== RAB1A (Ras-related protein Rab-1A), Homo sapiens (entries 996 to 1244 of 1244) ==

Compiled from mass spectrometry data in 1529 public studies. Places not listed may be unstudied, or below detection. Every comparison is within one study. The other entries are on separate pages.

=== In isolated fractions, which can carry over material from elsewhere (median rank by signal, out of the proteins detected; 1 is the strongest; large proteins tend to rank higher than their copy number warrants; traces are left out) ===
  LS1034 cells, culture medium — rank 640 of 5700 (1 study)
  engineered vascular tissue, soluble extract — rank 790 of 8100 (1 study)
  Jurkat cells, SMA-resistant membranes — rank 340 of 1500 (1 study)
  pancreatic cancer stem cells, culture medium — rank 330 of 1400 (1 study)
  RPMI 8226 cells, cell surface — rank 520 of 3400 (1 study)
  HIPEC cells, extracellular vesicles — rank 420 of 2200 (1 study)
  retina, extracellular vesicles — rank 320 of 1300 (1 study)
  platelets, secretome — rank 390 of 1900 (1 study)
  fetal cortex cerebroids, cellular CHAPS-soluble fraction — rank 470 of 2700 (1 study)
  DOK cells, migrasomes — rank 430 of 2300 (1 study)
  PC-3 cells, membranes — rank 610 of 4600 (1 study)
  SH-SY5Y cells, extracellular neuromelanin-like granules — rank 400 of 1900 (1 study)
  trophectoderm stem cells, nanovesicles — rank 420 of 2100 (1 study)
  HIPEC cells, extracellular vesicles (Homo sapiens with Human betaherpesvirus 5) — rank 440 of 2300 (1 study)
  HBEC34-KT cells, culture medium — rank 660 of 5000 (1 study)
  AGS cells, extracellular vesicles — rank 350 of 1400 (1 study)
  PNT2 cells, membranes — rank 510 of 3000 (1 study)
  pancreatic cancer cells, culture medium — rank 340 of 1300 (1 study)
  cerebral cortex, synaptoneurosomes — rank 690 of 5400 (1 study)
  trophectoderm stem cells, extracellular vesicles — rank 450 of 2300 (1 study)
  substantia nigra pars compacta, neuromelanin granules — rank 330 of 1200 (1 study)
  glomerulus, extracellular matrix-enriched fraction — rank 310 of 1100 (1 study)
  PANC-1 cells, culture medium — rank 510 of 2800 (1 study)
  HEK293 cells, mitochondria — rank 540 of 3100 (4 studies, 220 to 610)
  AGS cells, extracellular vesicles (Homo sapiens with Helicobacter pylori) — rank 390 of 1600 (1 study)
  lung, soluble fraction — rank 470 of 2300 (1 study)
  3D bone model, culture medium — rank 470 of 2300 (1 study)
  skin, cellular extract — rank 380 of 1500 (1 study)
  U2OS cells, mitochondria — rank 460 of 2100 (1 study)
  HL-60 cells, nucleus — rank 430 of 1900 (1 study)
  RS4;11 cells, cell surface — rank 490 of 2400 (1 study)
  HCT116 cells, membranes — rank 560 of 3100 (2 studies, 230 to 890)
  MDA-MB-231 cells, nucleus — rank 690 of 4600 (1 study)
  fibroblasts, cytosol — rank 800 of 6100 (1 study)
  lung, extracellular vesicles — rank 450 of 1800 (1 study)
  engineered vascular tissue, ECM-enriched extract (guanidine) — rank 930 of 7800 (1 study)
  fibroblasts, nucleus (Homo sapiens with Murine respirovirus) — rank 860 of 6600 (1 study)
  virions (Human betaherpesvirus 5 with Homo sapiens) — rank 510 of 2300 (2 studies, 470 to 550)
  HEK293F cells, sucrose cushion pellet — rank 480 of 2000 (1 study)
  MCF7 cells, membrane and organelle fraction — rank 460 of 1800 (1 study)
  IMR-90 cells, insoluble fraction — rank 930 of 7300 (1 study)
  iPSC-derived cortical neurons, insoluble fraction — rank 630 of 3200 (1 study)
  fibroblasts, cytosol (Homo sapiens with Murine respirovirus) — rank 860 of 5900 (1 study)
  pancreatic stellate cells, culture medium — rank 510 of 2100 (1 study)
  fibroblasts, nucleus — rank 910 of 6600 (1 study)
  U2OS cells, mitochondrial membranes — rank 680 of 3600 (1 study)
  NCI-H2081 cells, culture medium — rank 430 of 1400 (1 study)
  spinal cord, synaptoneurosomes — rank 860 of 5500 (1 study)
  KOPN-8 cells, cell surface — rank 540 of 2100 (1 study)
  BxPC-3 cells, culture medium — rank 590 of 2600 (1 study)
  foreskin fibroblasts, cytoplasm — rank 920 of 5900 (1 study)
  HCT116 cells, mitochondria — rank 630 of 2700 (1 study)
  K562 cells, NP-40-soluble fraction — rank 890 of 5400 (1 study)
  substantia nigra, neuromelanin granules — rank 520 of 1800 (1 study)
  pancreatic ductal adenocarcinoma cells, secretome — rank 710 of 3100 (1 study)
  MIA PaCa-2 cells, culture medium — rank 670 of 2600 (1 study)
  WI-26 fibroblasts, culture medium — rank 590 of 2000 (1 study)
  HUVEC, culture medium — rank 740 of 3100 (1 study)
  liver, RIPA-soluble fraction — rank 630 of 2200 (1 study)
  glioblastoma cells, culture medium — rank 640 of 2300 (1 study)
  iPSC-derived astrocytes, culture medium — rank 760 of 3100 (1 study)
  SU-DHL-5 cells, chromatin — rank 790 of 3400 (1 study)
  angular gyrus, Sarkosyl-soluble fraction — rank 880 of 4000 (1 study)
  NCI-H358 cells in decellularized lung scaffold, extracellular matrix extract (Homo sapiens with Rattus norvegicus) — rank 750 of 3000 (1 study)
  N/TERT keratinocytes, cell surface — rank 740 of 2800 (1 study)
  pancreatic cancer cell lines, culture medium — rank 780 of 2900 (2 studies, 370 to 1200)
  SK-BR-3 cells, membranes — rank 720 of 2500 (1 study)
  fibroblasts, mitochondria-enriched membranes — rank 810 of 3100 (1 study)
  KBM-7 cells, chromatin — rank 850 of 3200 (1 study)
  kidney organoids, extracellular matrix — rank 900 of 3500 (1 study)
  HEK293T cells, mitochondria — rank 790 of 2700 (1 study)
  L363 cells, cell surface — rank 860 of 3000 (1 study)
  retina, lysis buffer extract — rank 1100 of 4400 (1 study)
  lung cancer cell lines, culture medium — rank 1000 of 4100 (1 study)
  hippocampus, lysis buffer extract — rank 1100 of 4300 (1 study)
  U2OS cells, mitochondria-enriched membranes — rank 1100 of 3900 (1 study)
  BLaER1 cells, chromatin — rank 1200 of 4800 (1 study)
  angular gyrus, sarkosyl-insoluble fraction — rank 1500 of 7500 (1 study)
  cancer-associated fibroblasts, culture medium — rank 1200 of 4100 (1 study)
  cerebral cortex, microvessels — rank 1800 of 6100 (1 study)

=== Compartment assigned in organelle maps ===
  cytoplasm — MRC-5 cells, fibroblasts
  plasma membrane (UniProt gives Golgi and endoplasmic reticulum) — MRC-5 cells, U2OS cells, A549 cells
  Golgi apparatus, including endosome and lysosome — HCC827 cells, MCF7 cells, NCI-H322 cells, U251 cells

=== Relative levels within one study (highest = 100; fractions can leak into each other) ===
  biliary tract cancer cell lines 100, pleura cancer cell lines 85, kidney cancer cell lines 71, central nervous system cancer cell lines 69, down to haematopoietic and lymphoid cancer cell lines 31
  foreskin fibroblasts 100, embryoid bodies 60, induced pluripotent stem cells 51
  HT-29 cells 100, RKO cells 65, induced pluripotent stem cells 57
  KOPN-8 cells cell surface 100, BEL-1 cells cell surface 56, EBV B lymphoblastoid cells cell surface 29, RS4;11 cells cell surface 19, down to REH cells cell surface 10
  dermis 100, epidermis 74, subcutis 72, stratum corneum 42
  G-361 cells 100, SK-MEL-3 cells 83, SH-4 cells 52, SK-MEL-1 cells 50, down to A375 cells 26
  TT cells 100, SU.86.86 cells 94, KYSE-270 cells 37, COR-L24 cells 27
  Caco-2 cells membranes 100, PNT2 cells membranes 34, SK-BR-3 cells membranes 22
  adipocytes 100, white adipose tissue 20, stromal vascular fraction 12
  PLC/PRF/5 cells 100, HuH-6 cells 73, Huh7 cells 70, HepG2 cells 63, down to PH5CH hepatocytes 29
  MCF7 cells 100, NCI-H2030 cells 96, A431 cells 86, LPS141 cells 80, down to Jurkat cells 39
  SW1990 cells 100, PANC-1 cells 86, HPAC cells 63, MIA PaCa-2 cells 44, down to Panc 10.05 cells 33
  PLC/PRF/5 cells 100, Huh-6 cells 73, Huh7 cells 70, HepG2 cells 63, down to PH5CH cells 28
  KURAMOCHI cells 100, IGROV1 cells 84, OVSAHO cells 82, SK-OV-3 cells 76, down to NIH:OVCAR-3 cells 40
  fractions of HEK293T cells: REEP5-positive ER membrane vesicles 100, microsomes 27, whole 11
  fractions of HEK293T cells: SEC61b-positive ER membrane vesicles 100, microsomes 37, whole 15

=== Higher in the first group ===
  primary B cells isolated from human peripheral blood and cultured | EBV infection (28 days) vs uninfected | 1.4-fold (n=3)
  engineered cardiac microtissues from human embryonic stem cell-derived cardiomyocytes and fibroblasts | hESC-macrophage engraftment vs no macrophages, day 3 | 1.8-fold (n=7)
  human cerebral organoids derived from stem cells | day 70 vs day 0 of differentiation | 1.3-fold (n=4)
  human cerebral organoids derived from stem cells | day 120 vs day 0 of differentiation | 1.3-fold (n=4)
  primary chronic lymphocytic leukemia B cells from peripheral blood of patients, cultured ex vivo | 96 h after BCR stimulation vs before stimulation | 1.6-fold (n=6)
  10-week cortical organoids differentiated from human induced pluripotent stem cells vs human induced pluripotent stem cells (UCLiOO017-A-1 line) | cortical organoids (IDMA medium) vs undifferentiated iPSCs | 3.5-fold (n=3)
  10-week cortical organoids differentiated from human induced pluripotent stem cells vs human induced pluripotent stem cells (UCLiOO017-A-1 line) | cortical organoids (BrainPhys medium) vs undifferentiated iPSCs | 4.5-fold (n=3)
  adipocytes differentiated in culture from stromal vascular fraction cells of human subcutaneous adipose tissue | rosiglitazone vs solvent control | 1.5-fold (n=7)
  embryoid bodies differentiated from human HS980 embryonic stem cells vs human HS980 embryonic stem cells | embryoid body differentiation vs undifferentiated stem cells | 1.4-fold (n=3)
  pan-cytokeratin-positive keratinocytes laser-microdissected from FFPE skin biopsies of people | toxic epidermal necrolysis vs healthy skin | 1.5-fold (n=5)
  patient-derived GNS166 glioma stem cells cultured as adherent neural stem cell cultures | 5 µM FRB44 vs untreated | 1.8-fold (n=4)
  patient-derived GNS166 glioma stem cells cultured as adherent neural stem cell cultures | 5 µM FRB56 vs untreated | 1.7-fold (n=4)
  human HEK293T cells | MG132 vs DMSO in complete medium | 1.7-fold (n=4)
  human HEK293T cells | MLN4924 vs DMSO in complete medium | 1.6-fold (n=4)
  human HEK293T cells | MG132 vs DMSO in cysteine-free medium | 3.1-fold (n=4)
  human HEK293T cells | MLN4924 vs DMSO in cysteine-free medium | 2.2-fold (n=4)
  human induced pluripotent stem cells undergoing hepatogenic differentiation | day 12 of HC3X differentiation vs day 0 undifferentiated | 2.8-fold (n=4)
  human induced pluripotent stem cells undergoing hepatogenic differentiation | day 20 of HC3X differentiation vs day 0 undifferentiated | 2.6-fold (n=4)
  human HT-1080 fibrosarcoma cells | miR-940 overexpression vs control pre-miR transfection | 1.7-fold (n=4)
  human Huh7 hepatoma cells | MERS-CoV infection (24 h) vs mock | 1.4-fold (n=3)
  human Huh7.5 hepatoma cells transduced with lentivirus | Zika virus infection vs mock, in empty-vector control cells | 1.7-fold (n=4)
  human Huh7.5 hepatoma cells transduced with lentivirus | dengue virus 2 infection vs mock, in empty-vector control cells | 1.9-fold (n=5)
  induced hepatocytes differentiated from human iPSCs in culture vs human induced pluripotent stem cells | induced hepatocytes vs iPSCs, both control | 3.1-fold (n=5)
  human hiPSC-derived Ngn2-induced neurons vs human hiPSCs | Ngn2-induced neurons (18 days) vs hiPSCs | 19-fold (n=2)
  H9 human embryonic stem cells differentiating into induced neurons by NGN2 induction | day 2 vs day 0 of neuronal differentiation | 1.4-fold (n=2)
  human iPSC-derived NGN2-induced glial-free excitatory neurons (igNeurons) differentiated from iPSCs | 9 days of differentiation vs undifferentiated iPSCs | 3.1-fold (n=3)
  human iPSC-derived NGN2-induced glial-free excitatory neurons (igNeurons) differentiated from iPSCs | day 40 neurons vs undifferentiated iPSCs | 5.1-fold (n=3)
  human iPSC-derived cells carrying doxycycline-inducible NGN2, cultured feeder-free | day 7 of neuronal induction vs undifferentiated iPSCs | 2-fold (n=3)
  human iPSC-derived cells carrying doxycycline-inducible NGN2, cultured feeder-free | day 14 of neuronal induction vs undifferentiated iPSCs | 2.2-fold (n=3)
  human induced pluripotent stem cells differentiated into keratinocytes in culture | day 17 of differentiation vs day 0 | 2.4-fold (n=5)
  human KOLF2.1J iPSCs differentiated into neurons in culture | day 7 of neuronal differentiation vs undifferentiated iPSCs | 1.5-fold (n=5)
  human KOLF2.1J iPSCs differentiated into neurons in culture | day 14 of neuronal differentiation vs undifferentiated iPSCs | 1.9-fold (n=5)
  human KOLF2.1J iPSCs differentiated into neurons in culture | day 21 of neuronal differentiation vs undifferentiated iPSCs | 2.1-fold (n=5)
  human KOLF2.1J iPSCs differentiated into neurons in culture | day 28 of neuronal differentiation vs undifferentiated iPSCs | 2.1-fold (n=5)
  human NGN3-inducible iPSC-derived neurons (NGN3m line) differentiated in culture | day 5 vs day 0 of doxycycline-induced NGN3 differentiation | 1.6-fold (n=3)
  human Ff-I01 iPSCs differentiated into hepatocyte-like cells in 2D culture | day 4 of differentiation vs day 0 iPSCs | 1.9-fold (n=2)
  human Ff-I01 iPSCs differentiated into hepatocyte-like cells in 2D culture | day 7 of differentiation vs day 0 iPSCs | 2.1-fold (n=3)
  human Ff-I01 iPSCs differentiated into hepatocyte-like cells in 2D culture | day 9 of differentiation vs day 0 iPSCs | 1.6-fold (n=3)
  human Ff-I01 iPSCs differentiated into hepatocyte-like cells in 2D culture | day 11 of differentiation vs day 0 iPSCs | 2.4-fold (n=3); this study has 3 more such comparisons
  human jejunal enteroids derived from adult stem cells | apical-out suspension culture vs Matrigel culture, both in differentiation medium for 6 days | 1.6-fold (n=4)
  human LNCaP cells grown in charcoal-stripped serum medium | 10 nM R1881 vs ethanol vehicle | 1.9-fold (n=3)
  human LUHMES cells differentiated towards neurons in culture | day 15 of differentiation vs day 0, wild type | 2-fold (n=3)
  membrane proteins from human lung adenocarcinoma cell lines | CL1-5 cell line vs CL1-0 cell line | 1.7-fold (n=3)
  monocyte-derived myeloid cells from healthy human blood donors vs monocytes from healthy human blood donors | M1 macrophages vs monocytes | 5.3-fold (n=3)
  monocyte-derived myeloid cells from healthy human blood donors vs monocytes from healthy human blood donors | M2 macrophages vs monocytes | 3.5-fold (n=3)
  human MCF10A cells | TGF-β1 (10 days) vs untreated | 1.4-fold (n=2)
  human MDA-MB-231 breast cancer cells | palbociclib (7 days) vs DMSO, in serum-containing medium | 1.4-fold (n=2)
  human MDA-MB-231 breast cancer cells | palbociclib (7 days) vs DMSO, serum-free medium for the last 24 h | 1.4-fold (n=3)
  serum-free culture medium of human MDA-MB-231 breast cancer cells | palbociclib (7 days) vs DMSO | 1.4-fold (n=3)
  human MDA-MB-435 cells | CPYPP (10 µM, 24 h) vs untreated | 1.5-fold (n=2)
  surface proteins of human monocyte-derived macrophages differentiated in culture from CD14+ blood monocytes | interferon gamma (M1 polarisation) vs M-CSF-only control | 1.5-fold (n=2)
  monocyte-derived myeloid cells from healthy human blood donors | CAF-induced MDSC vs immature dendritic cells | 2.4-fold (n=3)
  human OMM2.5 uveal melanoma cells expressing Cas9 with a doxycycline-inducible CDS2 sgRNA | doxycycline-induced CDS2 knockout vs DMSO vehicle | 1.6-fold (n=3)
  human high-grade serous ovarian cancer cells | BCL2 inhibitor (72 h) vs DMSO | 1.6-fold (n=3)
  human PC3 prostate cancer cells vs human RWPE-1 benign prostate epithelial cells | PC3 prostate cancer cells vs benign RWPE-1 cells, both in MEM | 1.5-fold (n=3)
  prostate tissue from men after radical prostatectomy | prostate cancer (all five grades pooled) vs benign prostatic hyperplasia | 2-fold (n=5)
  human ReNcell neural stem cells differentiated into neurons | day 18 vs day 0 of neuronal induction, 3D culture | 1.6-fold (n=2)
  human RPE1 cells arrested in G1 with palbociclib | palbociclib alone (enlarged) vs palbociclib plus Torin1 for 6 days | 1.3-fold (n=3)
  human SH-SY5Y neuroblastoma cells | retinoic acid in 10% FBS for 6 days vs undifferentiated | 1.7-fold (n=3)
  human THP-1 cells | Semliki Forest virus infection vs mock | 2.2-fold (n=4)
  culture supernatant of human THP-1 cells | TNF plus cycloheximide (4 h) vs before treatment | 2.8-fold (n=4)
  culture supernatant of human THP-1 cells | TNF plus cycloheximide (24 h) vs before treatment | 2.4-fold (n=4)
  PMA-differentiated human THP-1 macrophages vs human THP-1 cells | PMA-differentiated M0 macrophages vs undifferentiated THP-1 monocytes | 2.1-fold (n=3)

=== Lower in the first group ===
  primary human brain astrocytes cultured from healthy cortical tissue | SARS-CoV-2 infection vs mock | 1.3-fold (n=3)
  hepatic progenitor cells (day 9 of differentiation) derived from human embryonic stem cells | HNF4A DNA-binding domain deletion vs wild type, at day 9 | 2.7-fold (n=4)
  human induced pluripotent stem cells 201B7 vs human dermal fibroblasts HDF1388 in culture | iPSC 201B7 vs parental dermal fibroblasts | 3.2-fold (n=3)
  human K029A melanoma cells | chronic BRAF-inhibitor resistant vs parental, both DMSO-treated | 1.8-fold (n=3)
  human LNCaP prostate cancer cells vs human RWPE-1 benign prostate epithelial cells | LNCaP prostate cancer cells vs benign RWPE-1 cells, both in MEM | 1.5-fold (n=3)
  human induced pluripotent stem cell-derived retinal pigment epithelium monolayers | 48 h after enzymatic dissociation vs undissociated monolayer | 1.4-fold (n=3)
  human TOV-112D ovarian cancer cells treated with transfection reagent | tRNALeu(TAA) transfection vs no tRNA, both with 100 nM camptothecin | 1.6-fold (n=3)
  human WaGa Merkel cell carcinoma cells | TA shRNA knockdown vs no knockdown, both with doxycycline for 9 days | 1.7-fold (n=3)

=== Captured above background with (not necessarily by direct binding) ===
  anti-HA pull-downs from human A549 cells expressing HA-tagged viral proteins | HA-SARS-CoV-2 ORF3 pull-down vs control pull-down | 5.6-fold (n=4)
  anti-His pull-downs from human A549 lung carcinoma cells transfected with GFP-His-tagged constructs | NCAP-GFP-His pull-down vs GFP-His alone, both untreated | 2-fold (n=3)
  PhastID proximity-labeling streptavidin pull-downs from human A549 cells | wild-type KRAS PhastID pull-down vs no-bait control | 61-fold (n=3)
  PhastID proximity-labeling streptavidin pull-downs from human A549 cells | KRAS G12C PhastID pull-down vs no-bait control | 37-fold (n=3)
  PhastID proximity-labeling streptavidin pull-downs from human A549 cells | KRAS G12D PhastID pull-down vs no-bait control | 35-fold (n=3)
  PhastID proximity-labeling streptavidin pull-downs from human A549 cells | KRAS G12V PhastID pull-down vs no-bait control | 20-fold (n=3)
  neutravidin pull-downs of biotinylated proteins from human adipocytes differentiated in culture from adipose-derived progenitor cells | PLIN1-APEX2 labeling vs negative control without H2O2, both with forskolin | 2.3-fold (n=3)
  extracellular vesicles from primary human adipose-derived stem/stromal cells cultured in serum-free medium vs conditioned medium of primary human adipose-derived stem/stromal cells cultured in serum-free medium | extracellular vesicles vs conditioned medium | quantified only in ASC vesicles (n=3)
  streptavidin pull-downs of OSTAC-biotinylated proteins from human AML-3 leukemia cells | C15TeOPP probe vs FPP control | 3.9-fold (n=3)
  anti-HA immunoprecipitates from human ARPE19 cells with doxycycline-inducible CLN3-HA | CLN3-HA pull-down in complete medium vs control pull-down | 9.6-fold (n=3)
  anti-HA immunoprecipitates from human ARPE19 cells with doxycycline-inducible CLN3-HA | CLN3-HA pull-down under starvation vs control pull-down | 9.7-fold (n=3)
  GFP pull-downs from human cultured epithelial cells | TXNDC15-GFP pull-down vs control IP | 13-fold (n=2)
  extracellular vesicles from primary human dermal fibroblasts cultured in serum-free medium vs conditioned medium of primary human dermal fibroblasts cultured in serum-free medium | extracellular vesicles vs conditioned medium | quantified only in DF vesicles (n=3)
  BioID proximity-labeling pull-downs from human Flp-In T-REx 293 cells | BirA-ADAR1 p110 vs BirA-GFP, both interferon alpha 2a treated | 2.1-fold (n=3)
  anti-V5 nanobody pull-downs from Toxoplasma gondii ME49-infected human foreskin fibroblasts | V5-MOSPD2 pull-down vs untagged control pull-down | quantified only in V5-MOSPD2 bait (n=2)
  streptavidin pull-downs of probe-labelled HEK293 cell lysate | alkyne probe ABP865 pull-down vs DMSO | quantified only in Probe ABP865 (n=3)
  acyl-biotin exchange streptavidin pull-downs from human HEK293 cells | hydroxylamine-treated (S-palmitoylated protein enrichment) vs no hydroxylamine control | 5.1-fold (n=4)
  GFP-Trap pull-downs from human HEK293T cells transiently expressing split-Venus constructs | ARL6IP1 homodimer (V1-ARL6IP1/V2-ARL6IP1) pull-down vs Venus control | 2.1-fold (n=3)
  GFP-Trap pull-downs from human HEK293T cells transiently expressing split-Venus constructs | ARL6IP1-FAM134B heterodimer (V1-ARL6IP1/V2-FAM134B) pull-down vs Venus control | 3-fold (n=3)
  streptavidin pull-downs of biotinylated proteins from human HEK-293T cells transduced with lentiviral constructs | TurboID::SQSTM1 pull-down vs TurboID alone | 3.4-fold (n=4)
  anti-FLAG pull-downs from human HEK293T cells | FLAG-USP19 pull-down vs FLAG-MXRA8 pull-down | 2.5-fold (n=4)
  anti-FLAG pull-downs from human HEK293T cells co-expressing PLD3 and FICD | PLD3-FLAG pull-down vs untagged PLD3 control | 10-fold (n=3)
  anti-FLAG pull-downs from mitochondria of human HEK293T cells | TOMM22-FLAG pull-down vs empty vector pull-down | 2.5-fold (n=4)
  anti-GFP pull-downs from human HEK293T cells transfected with GFP constructs | BBS6-GFP pull-down vs GFP alone | 2.7-fold (n=4)
  RIME pull-downs from human LNCaP prostate cancer cells | ARNTL pull-down vs IgG, cells treated with enzalutamide for 48 h | quantified only in ARNTL enzalutamide (n=4)
  streptavidin pull-downs of biotinylated proteins from human MRC-5/hTERT lung fibroblasts expressing TurboID fusions | IFNAR1-TurboID vs Lyn11-GFP-TurboID, both with IFN-α2 for 20 min | 2.4-fold (n=3)
  biotinylated peptide pull-downs from human OE19 cell lysate | FGFR2 PRM peptide pull-down vs scrambled peptide pull-down | 2.4-fold (n=3, technical repeats)
  biotin-azide Neutravidin pull-downs of photo-crosslinked probe-labelled proteins from human SJSA-1 cells | OP-1 probe (10 µM) vs null probe (20 µM) | 2.1-fold (n=4)
  biotin-azide Neutravidin pull-downs of photo-crosslinked probe-labelled proteins from human SJSA-1 cells | PP-2 probe (5 µM) vs null probe (20 µM) | 3.1-fold (n=4)
  streptavidin-type (NeutrAvidin) enrichment of probe-labelled proteins from human SJSA-1 cells | OB-b3 probe vs parent compound OB-b alone | quantified only in probe (n=4)
  biotin-neutravidin enrichments of photo-crosslinked, clicked proteins from human SJSA-1 osteosarcoma cells | probe PP-2 vs parent compound without probe | 2-fold (n=4)

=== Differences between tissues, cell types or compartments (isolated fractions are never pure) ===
  Homo sapiens | embryonal carcinoma cells vs foreskin fibroblasts | 1.8-fold lower (n=3)
  Homo sapiens A549 cells | late vs early endosomes, infected without amphotericin B | 1.9-fold higher (n=3)
  Homo sapiens | primary adipocytes vs stromal vascular fraction | 7.6-fold higher (n=7)
  Homo sapiens ascites | EV-rich SEC fraction vs bulk protein SEC fraction | 6.4-fold higher (n=12)
  Homo sapiens cardiac progenitor cells extracellular vesicles | P1 subpopulation vs unfractionated bulk sEVs | 1.6-fold higher (n=4)
  small extracellular vesicles from human cardiac progenitor cell cultures, SEC-separated | P1 vs P2 subpopulation | 1.8-fold higher (n=4)
  FACS-sorted T cell populations from peripheral blood of healthy adult volunteers | MAIT cells vs non-MAIT CD8+ T cells | 2.1-fold higher (n=3)
  Homo sapiens CD4+ T cells | membrane/organelle fraction vs cytosol, resting cells | 2.6-fold higher (n=3)
  conditioned medium of human DiFi colorectal cancer cells | exomeres vs extracellular vesicle pellet, 2D culture | 2.7-fold lower (n=3)
  conditioned medium of human DiFi colorectal cancer cells | supermeres vs extracellular vesicle pellet, 2D culture | 2.7-fold lower (n=3)
  conditioned medium of human DiFi colorectal cancer cells grown in a 3D hollow-fiber bioreactor | non-vesicular fraction vs small EVs | 14-fold lower (n=4)
  Homo sapiens | embryonic stem cells vs foreskin fibroblasts | 1.6-fold lower (n=3)
  Homo sapiens | fibroblasts vs embryonic stem cells | 2-fold higher (n=3)
  Homo sapiens | fibroblasts vs iPSCs | 2-fold higher (n=3)
  Homo sapiens | foreskin fibroblasts vs H9 embryonic stem cells | 1.7-fold higher (n=3)
  Homo sapiens | foreskin fibroblasts vs HS980 embryonic stem cells | 1.6-fold higher (n=3)
  Homo sapiens foreskin fibroblasts | nuclear vs cytoplasmic fraction, mock-infected | 3.6-fold lower (n=3)
  Homo sapiens plasma membrane | HBMEC/ciB vs hCMEC/D3 plasma membrane | 1.7-fold lower (n=3)
  Homo sapiens HEK293F cells | nuclear fraction vs cytoplasmic fraction | 5.4-fold lower (n=4)
  human HEK293T cells expressing cleavable epitope-tagged REEP5 | microsomes vs cell lysate | 2.3-fold higher (n=3)
  human HEK293T cells expressing cleavable epitope-tagged SEC61b | microsomes vs cell lysate | 2.5-fold higher (n=3)
  Homo sapiens | HepG2 cells vs PH5CH hepatocytes | 2.1-fold higher (n=3)
  Homo sapiens | HT-29 cells vs iPSCs | 1.7-fold higher (n=3)
  Homo sapiens | Huh-7 Lunet hepatoma cells vs HEK293 cells | 2.4-fold higher (n=4)
  Homo sapiens | hiPS cells vs HEK293 cells, both carrying inducible KRAB-dCas9 | 1.8-fold higher (n=3)
  Homo sapiens iPSC-derived cortical neurons | neurites vs somata, wild-type ZNF804A | 2.6-fold higher (n=5)
  extracellular vesicles from conditioned medium of human Jurkat cells | 100,000 g pellet vs 10,000 g pellet | 1.6-fold higher (n=3)
  Homo sapiens | KURAMOCHI vs NIHOVCAR3 cells | 2.2-fold higher (n=6)
  Homo sapiens | MCF-7 vs HEK293 cells | 2.4-fold higher (n=3)
  Homo sapiens | monocytes vs CD8+ T cells | 2.1-fold higher (n=4)
  human neural stem cells | nucleus vs whole cell input | 1.7-fold lower (n=4)
  human neural stem cells | nucleus vs cytosol | 1.6-fold lower (n=4)
  Homo sapiens | PC3 vs 22RV1 cells, both vehicle controls in full medium | 2.7-fold higher (n=2)
  human SW480 colorectal cancer cells | small extracellular vesicles vs cell lysate | 2.6-fold higher (n=3)
  human SW480 colorectal cancer cells | large extracellular vesicles vs cell lysate | 1.9-fold higher (n=3)
  human SW620 colorectal cancer cells | small extracellular vesicles vs cell lysate | 1.8-fold higher (n=3)
  human SW620 colorectal cancer cells | large extracellular vesicles vs cell lysate | 1.7-fold higher (n=3)
  Homo sapiens trophectoderm stem cells | extracellular vesicles vs whole cell lysate | 1.8-fold higher (n=6)

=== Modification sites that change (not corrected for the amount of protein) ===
  K191 ubiquitination (GlyGly on lysine) (P62820): human HepG2 cells stably transduced with lentivirus | serpinc1 overexpression vs control lentivirus | 2.6-fold higher (n=3)
  K191 GlyGly(K) remnant of ubiquitin and ISG15 conjugation (P62820): lipid droplets isolated from oleic acid-treated, Mycobacterium tuberculosis-infected human THP-1 macrophages | ISG15 knockdown vs control | 2.9-fold lower (n=3)
  S114 phosphorylation (P62820): human PANC-1 pancreatic carcinoma cells | vvDD-IL2 vaccinia virus infection vs mock | 1.7-fold lower (n=4)
  S194 phosphorylation (P62820): human NCI-H358 lung cancer cells | MRTX1257 (24 h) vs DMSO | 1.3-fold lower (n=4)
  S194 phosphorylation (P62820): human MIA PaCa-2 pancreatic cancer cells | MRTX1257 (24 h) vs DMSO | 1.5-fold lower (n=4)
  S194 phosphorylation (P62820): human SW837 colorectal cancer cells | MRTX1257 (72 h) vs DMSO | 1.7-fold lower (n=4)
  T195 phosphorylation (P62820): human retinal pigment epithelial cells | okadaic acid vs untreated | 1.7-fold lower (n=3)
  T195 phosphorylation (P62820): human RMS559 rhabdomyosarcoma cells (FGFR4 V550L) | LY2874455 (100 nM) vs FGF1 (100 ng/ml) | 2.3-fold lower (n=3)
  Y112 phosphotyrosine (P62820): washed blood platelets from healthy adult volunteers | CRP-XL (10 µg/ml, 5 min) vs resting | 1.8-fold higher (n=5)
  Y8 phosphotyrosine (P62820): orthotopic xenograft tumours of human HPAF-II pancreatic cancer cells in NSG mice | ETC-159 (56 h) vs vehicle | 4.3-fold higher (n=5)